# Uncharacterized protein C1071.03c (SPAC1071.03c) in Schizosaccharomyces pombe

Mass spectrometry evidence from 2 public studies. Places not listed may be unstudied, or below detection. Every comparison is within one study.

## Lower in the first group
- Schizosaccharomyces pombe whole-cell lysates | phosphate-free medium for 8 h vs before starvation | 1.5x
- Schizosaccharomyces pombe whole-cell lysates | phosphate-free medium for 12 h vs before starvation | 2.9x
- Schizosaccharomyces pombe whole-cell lysates | phosphate-free medium for 24 h vs before starvation | 3.2x
- culture medium of Schizosaccharomyces pombe cells grown in defined synthetic medium for 12 h | phosphate starvation for 12 h vs phosphate-replete medium | quantified only in phosphate-replete (n=3)